## tk1 – Thymidine kinase, Danio rerio [Q803Y1]

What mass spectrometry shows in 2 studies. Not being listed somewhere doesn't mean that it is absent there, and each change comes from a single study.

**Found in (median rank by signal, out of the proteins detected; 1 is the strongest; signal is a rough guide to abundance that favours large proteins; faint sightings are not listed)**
* larval trunk; #2800 of 6800 (1 study)
* PAC2 cells; #3300 of 6400 (1 study)

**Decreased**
* day 14 (stationary phase) vs day 8 (exponential phase), in zebrafish PAC2 embryonic cell line cultured cells: 3.2-fold (n=4)
* day 28 (late stationary phase) vs day 4 (early exponential phase), in zebrafish PAC2 embryonic cell line cultured cells: 6.8-fold (n=3)
* day 18 (early stationary phase) vs day 7 (mid-exponential phase), in zebrafish PAC2 embryonic cell line cultured cells: 6.7-fold (n=3)